# Eif4e2, Eukaryotic translation initiation factor 4E type 2, Mus musculus [Q8BMB3]

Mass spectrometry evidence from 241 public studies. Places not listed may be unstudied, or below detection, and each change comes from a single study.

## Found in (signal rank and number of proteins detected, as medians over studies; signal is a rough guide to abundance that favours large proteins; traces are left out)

pluripotent stem cells: no. 1600 of 7000 (1 study)
LLC cells: no. 1700 of 5500 (1 study)
muscle stem cells: no. 2000 of 6900 (1 study)
N9 microglia: no. 2000 of 6300 (1 study)
primary neurons: no. 2400 of 9200 (1 study)
NSC-34 cells: no. 2200 of 6300 (1 study)
C2C12 cells: no. 2500 of 7200 (1 study)
gastruloids: no. 2100 of 5000 (1 study)
small cell lung cancer cells: no. 2200 of 5700 (1 study)
spinal cord neural stem cells: no. 2200 of 5400 (1 study)
BV-2 cells: no. 2500 of 7100 (2 studies, 2100 to 2900)
Th2 cells: no. 2500 of 7200 (2 studies, 1300 to 3700)
pancreas: no. 2600 of 7400 (2 studies, 2200 to 3100)
Ba/F3 cells: no. 2200 of 5300 (2 studies, 1600 to 2800)
podocytes: no. 2700 of 7400 (1 study)
C2C12 myotubes: no. 2300 of 5300 (2 studies, 2100 to 2400)
B16-F10 cells: no. 2700 of 7400 (1 study)
embryonic stem cells: no. 2200 of 4900 (23 studies, middle half 1800 to 2400)
embryo head: no. 2800 of 7400 (1 study)
T cells: no. 2700 of 6800 (2 studies, 2600 to 2700)
jejunum: no. 2900 of 7600 (2 studies, 2000 to 3700)
embryonic fibroblasts: no. 2700 of 6500 (16 studies, middle half 2300 to 3400)
pancreatic islets: no. 3100 of 8400 (3 studies, 3000 to 3900)
spinal cord stem cell cultures: no. 3000 of 7700 (1 study)
lung fibroblasts: no. 2900 of 7100 (1 study)
CD8+ T cells: no. 2800 of 6700 (11 studies, middle half 2600 to 3500)
hepatoma cells: no. 3300 of 8600 (1 study)
Hepa 1-6 cells: no. 3100 of 7800 (1 study)
cortical astrocytes: no. 2900 of 6500 (1 study)
activated B cells: no. 3100 of 7800 (2 studies, 2800 to 3500)
Th17 cells: no. 2800 of 6000 (1 study)
immortalized macrophages: no. 2500 of 4900 (1 study)
ovary: no. 3200 of 7900 (1 study)
LM3 cells: no. 2700 of 5800 (1 study)
IMG microglial cells: no. 3200 of 7700 (2 studies, 2600 to 3900)
gastric epithelial cells: no. 2500 of 4400 (1 study)
NIH-3T3 cells: no. 3100 of 6800 (3 studies, 2600 to 3600)
cultured microglia: no. 3100 of 7000 (1 study)
γδT17 cells: no. 2900 of 6100 (1 study)
B16 cells: no. 2800 of 5600 (1 study)
hematopoietic progenitor cells: no. 3100 of 6600 (1 study)
spinal cord macrophages: no. 3500 of 8400 (1 study)
primary myoblasts: no. 2800 of 5000 (2 studies, 2700 to 2800)
MEF cells: no. 2800 of 5100 (1 study)
somites: no. 3400 of 7500 (1 study)
tenocytes: no. 3100 of 6200 (1 study)
activated splenocytes: no. 2800 of 5000 (1 study)
blood progenitor cells: no. 3600 of 8300 (1 study)
small intestine: no. 3300 of 6900 (1 study)
blood myeloid cells: no. 3100 of 6000 (1 study)
pancreatic cancer organoids: no. 2900 of 5100 (1 study)
anterior presomitic mesoderm: no. 3600 of 7500 (1 study)
blastocyst: no. 2900 of 5100 (2 studies, 2600 to 3300)
spleen: no. 3700 of 8100 (7 studies, 2300 to 5900)
immortalized bone marrow-derived macrophages: no. 3000 of 5100 (3 studies, 1700 to 4300)
MutuDC cells: no. 3400 of 6400 (1 study)
CLU177 cells: no. 2700 of 4100 (1 study)
preCFU-E bone marrow progenitors: no. 2800 of 4400 (1 study)
MIN6 cells: no. 3800 of 8300 (1 study)
posterior presomitic mesoderm: no. 3600 of 7400 (1 study)
embryo: no. 3200 of 5700 (1 study)
peritoneal macrophages: no. 3500 of 6800 (1 study)
liver: no. 3300 of 6100 (32 studies, middle half 2700 to 3900)
skin fibroblasts: no. 3100 of 5400 (1 study)
head: no. 3300 of 5800 (1 study)
CD4+ T cells: no. 3500 of 6600 (6 studies, 2700 to 4700)
microglia: no. 3400 of 6300 (3 studies, 3400 to 4800)
preMegE bone marrow progenitors: no. 2800 of 4200 (1 study)
hippocampal neurons: no. 3900 of 8000 (1 study)
heart: no. 3100 of 4800 (3 studies, 2500 to 3800)
Pfa1 cells: no. 2800 of 4100 (1 study)
intestine: no. 4000 of 8000 (1 study)
retinal progenitor cells: no. 3100 of 4700 (1 study)
fibroblasts: no. 4000 of 7900 (1 study)
calvarial osteoblasts: no. 3100 of 4800 (1 study)
Hoxb8-derived macrophages: no. 3000 of 4300 (1 study)
astrocytes: no. 3800 of 6800 (2 studies, 3200 to 4300)
B cells: no. 3800 of 7000 (2 studies, 3300 to 4300)
bone marrow-derived macrophages: no. 3600 of 6300 (5 studies, 2900 to 3900)
hippocampus: no. 3900 of 7300 (7 studies, 3600 to 4400)
neocortex: no. 3300 of 5100 (1 study)
cerebellum: no. 3600 of 6000 (1 study)
proximal colon: no. 3600 of 5900 (1 study)
colon epithelium (Mus musculus with Citrobacter rodentium): no. 3700 of 6300 (1 study)
bone marrow inflammatory monocytes: no. 3800 of 6700 (1 study)
kidney: no. 4200 of 7900 (5 studies, 1900 to 5600)
CGR8 cells: no. 3600 of 6000 (1 study)
forebrain: no. 4100 of 7600 (1 study)
distal colon: no. 3600 of 6000 (1 study)
spermatocytes: no. 3900 of 7000 (1 study)
cytotoxic T cells: no. 3800 of 6300 (2 studies)
spermatogonia: no. 3700 of 5900 (2 studies, 2900 to 4500)
hepatocytes: no. 4300 of 7700 (2 studies, 3300 to 5200)
testis: no. 4500 of 8400 (3 studies, 4100 to 6300)
colon: no. 4600 of 8800 (3 studies, 2600 to 5400)
lung: no. 4400 of 7900 (7 studies, 1900 to 6200)
Neuro-2a cells: no. 4200 of 7200 (2 studies, 3500 to 4900)
brain: no. 4400 of 7600 (7 studies, 3700 to 6200)
pancreatic cancer cells: no. 4200 of 7100 (1 study)
adipose tissue: no. 4100 of 6500 (1 study)
E0771 cells: no. 4000 of 6000 (1 study)
dorsal root ganglion: no. 4800 of 8800 (2 studies, 4700 to 5000)
ileum: no. 4000 of 6100 (1 study)
colon epithelial cells: no. 4300 of 6800 (3 studies, 3000 to 4400)
prefrontal cortex: no. 4200 of 6400 (1 study)
glomerulus: no. 4500 of 7400 (2 studies, 3900 to 5100)
cortical neurons: no. 4400 of 6900 (3 studies, 3400 to 5400)
thymus: no. 4800 of 7900 (2 studies, 4100 to 5500)
cerebral cortex: no. 4700 of 7100 (4 studies, 3500 to 4900)
thalamus: no. 5200 of 8800 (1 study)
glomeruli: no. 5600 of 9700 (1 study)
brown adipose tissue: no. 4700 of 7000 (2 studies, 4000 to 5500)
retina: no. 4900 of 7300 (1 study)
stomach: no. 5100 of 8000 (2 studies, 5000 to 5300)
intestinal epithelial cells: no. 4900 of 7300 (1 study)
striatum: no. 5100 of 7700 (2 studies, 4400 to 5900)
visceral adipose tissue: no. 5600 of 8700 (1 study)
subcutaneous adipose tissue: no. 5700 of 8700 (1 study)

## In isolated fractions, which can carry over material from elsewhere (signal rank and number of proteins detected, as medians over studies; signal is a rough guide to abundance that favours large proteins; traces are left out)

RAW264.7 cells, phagosomes: no. 520 of 2800 (1 study)
brain endothelial cells, extracellular vesicles: no. 960 of 4900 (1 study)
cerebral cortex, cytosol: no. 1600 of 8200 (1 study)
hippocampus, cytosol: no. 1600 of 7800 (1 study)

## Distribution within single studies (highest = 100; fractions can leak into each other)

BV-2 cells 100, cultured microglia 73, microglia 21

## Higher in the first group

8-cell embryo vs 4-cell embryo, in mouse oocytes and preimplantation embryos: 2× (n=3)
activated vs naive, in primary B cells from mouse lymph nodes: 1.8× (n=3)
LPS and IL-4 (24 h) vs naive, in CD19+ B cells sorted from lymph nodes of adult C57BL/6 mice: 1.8× (n=3)
anti-CD40 (40 h) vs naive, in B cells purified from lymph nodes of adult C57BL/6 mice: 1.7× (n=3)
anti-IgM (40 h) vs naive, in B cells purified from lymph nodes of adult C57BL/6 mice: 2.3× (n=3)
anti-IgM + anti-CD40 (40 h) vs naive, in B cells purified from lymph nodes of adult C57BL/6 mice: 2.8× (n=3)
anti-IgM + anti-CD40 + IL-4 (40 h) vs naive, in B cells purified from lymph nodes of adult C57BL/6 mice: 2.4× (n=3)
anti-IgM + IL-4 (40 h) vs naive, in B cells purified from lymph nodes of adult C57BL/6 mice: 1.9× (n=3)
blastocyst vs full-grown oocyte, in blastocysts from C57BL/6J female x PWK/PhJ male mice, cultured in vitro from 8-cell embryos vs full-grown oocytes of C57BL/6J female mice: 3.2× (n=2)
CD3/CD28 stimulation for 48 h vs not stimulated, Foxk1 knockout, in CD8+ T cells from wild-type mice: 2.1× (n=4)
wild-type C. rodentium-attached cells (6 dpi) vs uninfected, in EpCAM+ colonic epithelial cells sorted from distal colon of C57BL/6 mice: 1.4× (n=3)
CRM12 C. rodentium-attached cells (6 dpi) vs uninfected, in EpCAM+ colonic epithelial cells sorted from distal colon of C57BL/6 mice: 1.4× (n=3)
C. rodentium-attached vs non-attached cells, CRM12 infection at 6 dpi, in EpCAM+ colonic epithelial cells sorted from distal colon of C57BL/6 mice: 1.4× (n=3)
24 h activation with anti-CD3/CD28 vs resting, young mice, in naive CD4+ T cells purified from spleens of mice: 3.4× (n=3)
IFN-γ activation vs resting, in phagosomes isolated from RAW264.7 mouse macrophages: 1.8× (n=3)
Ube2h conditional knockout (Vav1-Cre) vs wild type, in sorted blood reticulocytes of mice: 1.5× (n=3)
Pkp2 conditional knockout vs control, in right ventricle of mice: 1.6× (n=5)

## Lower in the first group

CYLD-deficient vs wild-type, day 4 of reprogramming, in mouse embryonic fibroblasts and early iPSC colonies during reprogramming with Yamanaka factors: 1.5× (n=3)
day 3 vs day 0 of reprogramming, CYLD-deficient, in mouse embryonic fibroblasts and early iPSC colonies during reprogramming with Yamanaka factors: 1.6× (n=3)
72 h of epiblast-like cell induction vs untreated, in mouse embryonic stem cells (E14TG2a) differentiated towards epiblast-like cells: 1.6× (n=4)
Elp3 knockout vs control, both with 50 nM rapamycin, in mouse EPP2 pancreatic cancer cells with doxycycline-induced Cas9: 1.6× (n=5)
120 h vs 0 h, in mouse embryonic stem cell-derived gastruloids: 1.9× (n=3)
Pam3CSK4 priming then transfected lipid IVa vs untreated, in immortalized bone-marrow-derived macrophages from mice: 1.9× (n=3)
advanced NASH (fibrotic) vs normal, in liver of mice: 1.6× (n=8)
30 °C vs 22 °C housing, both on fast food-mimicking diet for 24 weeks, in liver of adult male mice: 2.1× (n=5)
zygotene vs leptotene spermatocytes, in sorted male germ cells from mouse testis: 1.8× (n=3)

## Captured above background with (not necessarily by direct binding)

Homer1 intrabody-TurboID vs control TurboID, in biotinylated proteins captured from hippocampal CA1 pyramidal neurons of mice: 5× (n=4)
5' cap0 ssRNA vs 5' hydroxyl ssRNA, in nucleic acid affinity pull-downs from lysates of mouse RAW 264.7 macrophages: quantified only in ssRNA-CAP0 (n=4)
TurboID-TTP pull-down vs TurboID alone, both after LPS for 4 h, in streptavidin pull-downs of biotinylated proteins from mouse RAW264.7 macrophage cells expressing TurboID: 42× (n=3)
TurboID-TTP pull-down vs TurboID alone, both after epoxomicin for 4 h, in streptavidin pull-downs of biotinylated proteins from mouse RAW264.7 macrophage cells expressing TurboID: 18× (n=3)

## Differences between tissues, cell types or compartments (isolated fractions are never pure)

MoVes vs large EVs, in extracellular vesicles from mouse 4T1 breast cancer cells: 4.7× lower (n=3)
BFP-positive vs reporter-negative cells, in FACS-sorted cells from mouse embryonic stem cell-derived gastruloids: 1.9× higher (n=3)